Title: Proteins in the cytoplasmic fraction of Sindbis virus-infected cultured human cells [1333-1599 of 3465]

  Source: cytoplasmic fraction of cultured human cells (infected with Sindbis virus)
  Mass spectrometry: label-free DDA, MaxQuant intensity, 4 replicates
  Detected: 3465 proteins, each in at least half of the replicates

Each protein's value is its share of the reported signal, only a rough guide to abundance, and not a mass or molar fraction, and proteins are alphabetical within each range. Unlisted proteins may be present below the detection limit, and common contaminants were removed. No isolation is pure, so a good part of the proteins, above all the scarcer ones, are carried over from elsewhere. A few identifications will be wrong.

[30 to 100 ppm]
  AASS [Q9UDR5]; usual location: mitochondrion
  ABCD3 [P28288]; usual location: peroxisome
  ACIN1 [Q9UKV3]; usual location: nucleus and nucleoplasm
  ACOT1/ACOT2 [Q86TX2]; usual location: cytoplasm and cytosol
  ADD2 [P35612]; usual location: cytoplasm and cytoskeleton
  ADPRS [Q9NX46]; usual location: nucleus and cytoplasm
  AFDN [P55196]; usual location: cell junction and adherens junction
  AK1 [P00568]; usual location: cytoplasm
  AKAP8L [Q9ULX6]; usual location: nucleus and pml body
  ANXA6 [P08133]; usual location: cytoplasm and melanosome
  AP2A1 [O95782]; usual location: cell membrane and membrane
  ARF6 [P62330]; usual location: cytoplasm and cytosol
  ARFGAP1 [Q8N6T3]; usual location: cytoplasm and Golgi
  ARHGAP17 [Q68EM7]; usual location: membrane and cytoplasm
  ARHGEF2 [Q92974]; usual location: cytoplasm and cytoskeleton
  ARL2 [P36404]; usual location: mitochondrion and cytoplasm
  ARMT1 [Q9H993]
  ARPC5 [O15511]; usual location: cytoplasm and cytoskeleton
  ARPC5L [Q9BPX5]; usual location: cytoplasm and cytoskeleton
  ARPP19 [P56211]; usual location: cytoplasm
  ASS1 [P00966]; usual location: cytoplasm and cytosol
  ATG3 [Q9NT62]; usual location: cytoplasm
  ATP5MF [P56134]; usual location: mitochondrion
  ATP6V1E1/ATP6V1E2 [P36543]; usual location: apical cell membrane and cytoplasmic vesicle
  BAG3 [O95817]; usual location: nucleus and cytoplasm
  BCAT2 [O15382]; usual location: mitochondrion
  BCLAF1 [Q9NYF8]; usual location: cytoplasm and nucleus
  BID [P55957]; usual location: cytoplasm and mitochondrion
  BRI3BP [Q8WY22]; usual location: mitochondrion
  CADM1 [Q9BY67]; usual location: cell membrane and synapse
  CAT [P04040]; usual location: peroxisome
  CBS [P35520]; usual location: cytoplasm and nucleus
  CCDC43 [Q96MW1]
  CDK2 [P24941]; usual location: cytoplasm and cytoskeleton
  CEP170 [Q5SW79]; usual location: cytoplasm and cytoskeleton
  CHERP [Q8IWX8]; usual location: cytoplasm and perinuclear region
  CIRBP [Q14011]; usual location: nucleus and nucleoplasm
  CISD2 [Q8N5K1]; usual location: endoplasmic reticulum and mitochondrion
  CLPP [Q16740]; usual location: mitochondrion
  CMTR1 [Q8N1G2]; usual location: nucleus
  CNN2 [Q99439]
  CNP [P09543]; usual location: membrane and melanosome
  CRTAP [O75718]; usual location: secreted and extracellular space
  CSTF1 [Q05048]; usual location: nucleus
  CSTF2 [P33240]; usual location: nucleus
  CSTF3 [Q12996]; usual location: nucleus
  CTNNA1 [P35221]; usual location: cytoplasm and cytoskeleton
  CTNND1 [O60716]; usual location: cell junction and adherens junction
  CUTA [O60888]
  CWC27 [Q6UX04]; usual location: nucleus
  CYB5A [P00167]; usual location: endoplasmic reticulum and microsome membrane
  CYCS [P99999]; usual location: mitochondrion
  DAP3 [P51398]; usual location: mitochondrion
  DCTN4 [Q9UJW0]; usual location: cytoplasm and cytoskeleton
  DDRGK1 [Q96HY6]; usual location: endoplasmic reticulum
  DDX20 [Q9UHI6]; usual location: cytoplasm and nucleus
  DHX16 [O60231]; usual location: nucleus and nucleoplasm
  DHX36 [Q9H2U1]; usual location: nucleus and cytoplasm
  DNAJC5 [Q9H3Z4]; usual location: cytoplasm and cytosol
  DRG2 [P55039]; usual location: nucleus and cytoplasm
  DTD1 [Q8TEA8]; usual location: nucleus and cytoplasm
  DYNC1LI2 [O43237]; usual location: cytoplasm and cytoskeleton
  EHD1 [Q9H4M9]; usual location: recycling endosome membrane and early endosome membrane
  EIF2D [P41214]; usual location: cytoplasm
  EIF4G3 [O43432]
  EMC2 [Q15006]; usual location: endoplasmic reticulum
  EPS15 [P42566]; usual location: cytoplasm and cell membrane
  EPS15L1 [Q9UBC2]; usual location: cell membrane and nucleus
  EXOSC10 [Q01780]; usual location: cytoplasm and nucleus
  FABP5 [Q01469]; usual location: cytoplasm and nucleus
  FAM162A [Q96A26]; usual location: mitochondrion
  FHL1 [Q13642]; usual location: cytoplasm and nucleus
  G3BP2 [Q9UN86]; usual location: cytoplasm and stress granule
  GALNT2 [Q10471]; usual location: Golgi and secreted
  GBF1 [Q92538]; usual location: Golgi and endoplasmic reticulum
  GCDH [Q92947]; usual location: mitochondrion
  GCSH [P23434]; usual location: mitochondrion
  GIPC1 [O14908]; usual location: cytoplasm and membrane
  GLB1 [P16278]; usual location: lysosome and cytoplasm
  GLRX5 [Q86SX6]; usual location: mitochondrion
  GLS [O94925]; usual location: mitochondrion and cytoplasm
  GORASP2 [Q9H8Y8]; usual location: Golgi and endoplasmic reticulum
  GRHPR [Q9UBQ7]
  GRWD1 [Q9BQ67]; usual location: nucleus and nucleolus
  GTF2F2 [P13984]; usual location: nucleus
  GYS1 [P13807]
  H1-10 [Q92522]; usual location: nucleus and chromosome
  HEXIM1 [O94992]; usual location: nucleus and cytoplasm
  HGS [O14964]; usual location: cytoplasm and early endosome membrane
  HNRNPUL2 [Q1KMD3]; usual location: nucleus
  HSPA14 [Q0VDF9]; usual location: cytoplasm and cytosol
  HYPK [Q9NX55]; usual location: nucleus and cytoplasm
  IDH2 [P48735]; usual location: mitochondrion
  IDI1 [Q13907]; usual location: peroxisome
  IGBP1 [P78318]; usual location: cytoplasm
  IGF2BP2 [Q9Y6M1]; usual location: nucleus and cytoplasm
  ILVBL [A1L0T0]; usual location: endoplasmic reticulum
  IMPA1 [P29218]; usual location: cytoplasm
  IRF2BP2 [Q7Z5L9]; usual location: cytoplasm and nucleus
  IRGQ [Q8WZA9]; usual location: lysosome and cytoplasmic vesicle
  ISYNA1 [Q9NPH2]; usual location: cytoplasm
  IVD [P26440]; usual location: mitochondrion
  KGD4 [P82909]; usual location: mitochondrion
  KIF2A [O00139]; usual location: cytoplasm and cytoskeleton
  KLC2 [Q9H0B6]; usual location: cytoplasm and cytoskeleton
  KRT19 [P08727]
  KYAT3 [Q6YP21]
  LAMP1 [P11279]; usual location: lysosome and endosome membrane
  LAMP2 [P13473]; usual location: lysosome and endosome membrane
  LARP7 [Q4G0J3]; usual location: nucleus and nucleoplasm
  LIG1 [P18858]; usual location: nucleus
  LIN7C [Q9NUP9]; usual location: cell membrane and basolateral cell membrane
  LRBA [P50851]; usual location: cell membrane and endoplasmic reticulum
  LRRFIP1 [Q32MZ4]; usual location: nucleus and cytoplasm
  LSM2 [Q9Y333]; usual location: nucleus
  LSM8 [O95777]; usual location: nucleus
  LSS [P48449]; usual location: endoplasmic reticulum
  LUC7L [Q9NQ29]
  MAGED2 [Q9UNF1]
  MAPRE2 [Q15555]; usual location: cytoplasm and cytoskeleton
  MAVS [Q7Z434]; usual location: mitochondrion and peroxisome
  MCCC2 [Q9HCC0]; usual location: mitochondrion
  MDN1 [Q9NU22]; usual location: nucleus and nucleolus
  MIX23 [Q4VC31]
  MMUT [P22033]; usual location: mitochondrion and cytoplasm
  MOV10 [Q9HCE1]; usual location: cytoplasm and p-body
  MRPL11 [Q9Y3B7]; usual location: mitochondrion
  MRPL15 [Q9P015]; usual location: mitochondrion
  MRPL4 [Q9BYD3]; usual location: mitochondrion
  MRPL45 [Q9BRJ2]; usual location: mitochondrion
  MRPS18B [Q9Y676]; usual location: mitochondrion
  MRPS27 [Q92552]; usual location: cytoplasm and mitochondrion
  MRPS31 [Q92665]; usual location: mitochondrion
  MRPS34 [P82930]; usual location: mitochondrion
  MTA1 [Q13330]; usual location: nucleus and cytoplasm
  MTX1 [Q13505]; usual location: membrane and mitochondrion
  NCBP1 [Q09161]; usual location: nucleus and cytoplasm
  NDUFA5 [Q16718]; usual location: mitochondrion
  NDUFAF4 [Q9P032]; usual location: mitochondrion and membrane
  NDUFS8 [O00217]; usual location: mitochondrion
  NIF3L1 [Q9GZT8]; usual location: cytoplasm and nucleus
  NIT2 [Q9NQR4]; usual location: cytoplasm
  NLN [Q9BYT8]; usual location: mitochondrion and cytoplasm
  NOC3L [Q8WTT2]; usual location: nucleus and nucleolus
  NOP2 [P46087]; usual location: nucleus and nucleolus
  NTMT1 [Q9BV86]; usual location: nucleus
  NTPCR [Q9BSD7]
  NUDCD2 [Q8WVJ2]; usual location: chromosome and centromere
  NUP50 [Q9UKX7]; usual location: nucleus and nuclear pore complex
  OGDH [Q02218]; usual location: mitochondrion and nucleus
  OPA1 [O60313]; usual location: mitochondrion
  P4HA1 [P13674]; usual location: endoplasmic reticulum
  PABPN1/BCL2L2 [Q86U42]; usual location: nucleus and cytoplasm
  PAPSS2 [O95340]
  PAWR [Q96IZ0]; usual location: cytoplasm and nucleus
  PCM1 [Q15154]; usual location: cytoplasm and cytoskeleton
  PCYOX1 [Q9UHG3]; usual location: lysosome
  PDCL3 [Q9H2J4]; usual location: cytoplasm and perinuclear region
  PFDN4 [Q9NQP4]; usual location: nucleus and cytoplasm
  PFN2 [P35080]; usual location: cytoplasm and cytoskeleton
  PGRMC2 [O15173]; usual location: membrane and nucleus
  PI4K2A [Q9BTU6]; usual location: Golgi and membrane raft
  PITPNA [Q00169]; usual location: cytoplasm and nucleus
  PLCG1 [P19174]; usual location: cell projection and lamellipodium
  PLPBP [O94903]
  PLRG1 [O43660]; usual location: nucleus
  PLS1 [Q14651]; usual location: cytoplasm and cell projection
  PMM2 [O15305]; usual location: cytoplasm
  POLA1 [P09884]; usual location: nucleus and cytoplasm
  POLR1C [O15160]; usual location: nucleus and nucleolus
  POLR2B [P30876]; usual location: nucleus
  PPA2 [Q9H2U2]; usual location: mitochondrion
  PPIH [O43447]; usual location: nucleus and cytoplasm
  PPP1R2/PPP1R2B [P41236]
  PPP1R7 [Q15435]; usual location: nucleus
  PPP6R3 [Q5H9R7]; usual location: cytoplasm and nucleus
  PQBP1 [O60828]; usual location: nucleus and cytoplasmic granule
  PRKACA [P17612]; usual location: cytoplasm and cell membrane
  PRKAG1 [P54619]
  PRMT3 [O60678]; usual location: cytoplasm and cytosol
  PRPF6 [O94906]; usual location: nucleus and nucleoplasm
  PRPSAP1 [Q14558]
  PSMD10 [O75832]; usual location: cytoplasm and nucleus
  PSMG2 [Q969U7]; usual location: nucleus
  PSMG3 [Q9BT73]
  PTCD3 [Q96EY7]; usual location: mitochondrion
  PTK7 [Q13308]; usual location: membrane and cell junction
  PUM1 [Q14671]; usual location: cytoplasm and p-body
  PUS1 [Q9Y606]; usual location: mitochondrion and nucleus
  PYCR2 [Q96C36]; usual location: cytoplasm and mitochondrion
  RAB5A [P20339]; usual location: cell membrane and early endosome membrane
  RAD23A [P54725]; usual location: nucleus
  RAD50 [Q92878]; usual location: nucleus and chromosome
  RBM22 [Q9NW64]; usual location: nucleus and cytoplasm
  RBM4 [Q9BWF3]; usual location: nucleus and nucleolus
  RDH11 [Q8TC12]; usual location: endoplasmic reticulum
  REXO2 [Q9Y3B8]; usual location: mitochondrion and cytoplasm
  RFC5 [P40937]; usual location: nucleus
  RMDN3 [Q96TC7]; usual location: mitochondrion and cytoplasm
  RNASEH2B [Q5TBB1]; usual location: nucleus
  RNF20 [Q5VTR2]; usual location: nucleus
  ROCK2 [O75116]; usual location: cytoplasm and cell membrane
  RPL36AL/RPL36A [Q969Q0]; usual location: cytoplasm
  RPLP1 [P05386]
  RPRD1A [Q96P16]; usual location: nucleus
  RTN3 [O95197]; usual location: endoplasmic reticulum and Golgi
  RTTN [Q86VV8]; usual location: cytoplasm and cytoskeleton
  SAMM50 [Q9Y512]; usual location: mitochondrion and cytoplasm
  SCAF4 [O95104]; usual location: nucleus
  SCAMP1 [O15126]; usual location: Golgi and recycling endosome membrane
  SCAMP2 [O15127]; usual location: Golgi and recycling endosome membrane
  SCO1 [O75880]; usual location: mitochondrion
  SDF4 [Q9BRK5]; usual location: Golgi and cytoplasm
  SEC23A [Q15436]; usual location: cytoplasmic vesicle and copii-coated vesicle membrane
  SEC24A [O95486]; usual location: cytoplasmic vesicle and copii-coated vesicle membrane
  SEC61A1 [P61619]; usual location: endoplasmic reticulum
  SF3B5 [Q9BWJ5]; usual location: nucleus
  SF3B6 [Q9Y3B4]; usual location: nucleus
  SH3GLB2 [Q9NR46]; usual location: cytoplasm
  SHTN1 [A0MZ66]; usual location: perikaryon and cell projection
  SKIC2 [Q15477]; usual location: nucleus and cytoplasm
  SKIC3 [Q6PGP7]; usual location: cytoplasm and nucleus
  SLC25A4 [P12235]; usual location: mitochondrion and membrane
  SLC2A1 [P11166]; usual location: cell membrane and melanosome
  SMCHD1 [A6NHR9]; usual location: chromosome
  SMNDC1 [O75940]; usual location: nucleus and cajal body
  SNCA [P37840]; usual location: cytoplasm and membrane
  SNRNP40 [Q96DI7]; usual location: nucleus
  SNRPE [P62304]; usual location: cytoplasm and cytosol
  SNW1 [Q13573]; usual location: nucleus
  SNX1 [Q13596]; usual location: endosome membrane and Golgi
  SNX12 [Q9UMY4]; usual location: membrane
  SPCS2 [Q15005]; usual location: endoplasmic reticulum
  SRSF5 [Q13243]; usual location: nucleus
  STAM [Q92783]; usual location: cytoplasm and early endosome membrane
  STRN4 [Q9NRL3]; usual location: cytoplasm
  SUMO1 [P63165]; usual location: nucleus and cytoplasm
  THUMPD1 [Q9NXG2]
  TIMM13 [Q9Y5L4]; usual location: mitochondrion
  TIPRL [O75663]; usual location: cytoplasm
  TLE3 [Q04726]; usual location: nucleus
  TMEM205 [Q6UW68]; usual location: membrane
  TMEM33 [P57088]; usual location: endoplasmic reticulum and melanosome
  TMOD3 [Q9NYL9]; usual location: cytoplasm and cytoskeleton
  TNPO3 [Q9Y5L0]; usual location: nucleus and cytoplasm
  TRAPPC3 [O43617]; usual location: Golgi and endoplasmic reticulum
  TRIP6 [Q15654]; usual location: cytoplasm and cytoskeleton
  TRIR [Q9BQ61]
  TRMT1 [Q9NXH9]; usual location: mitochondrion and nucleus
  TRMT10C [Q7L0Y3]; usual location: mitochondrion
  TRMT6 [Q9UJA5]; usual location: nucleus
  TST [Q16762]; usual location: mitochondrion
  TXLNG [Q9NUQ3]; usual location: nucleus and cytoplasm
  UBA3 [Q8TBC4]
  UBAP2 [Q5T6F2]; usual location: nucleus and chromosome
  UBE2V1 [Q13404]; usual location: nucleus
  UBLCP1 [Q8WVY7]; usual location: nucleus
  UFC1 [Q9Y3C8]
  UFL1 [O94874]; usual location: endoplasmic reticulum and cytoplasm
  UQCRB [P14927]; usual location: mitochondrion
  UQCRFS1 [P47985]; usual location: mitochondrion
  VAPB [O95292]; usual location: endoplasmic reticulum
  VPS16 [Q9H269]; usual location: late endosome membrane and lysosome
  VPS4A [Q9UN37]; usual location: late endosome membrane and midbody
  WDR44 [Q5JSH3]; usual location: cytoplasm and cytosol
  WNK1 [Q9H4A3]; usual location: cytoplasm and nucleus
  ZW10 [O43264]; usual location: cytoplasm and endoplasmic reticulum